DG 20:1_20:1

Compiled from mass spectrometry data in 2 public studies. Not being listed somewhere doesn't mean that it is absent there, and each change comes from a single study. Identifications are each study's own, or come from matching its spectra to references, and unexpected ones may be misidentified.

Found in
* heart (Mus musculus)  1 study
* liver (Mus musculus)  1 study
* liver tumor (Mus musculus)  1 study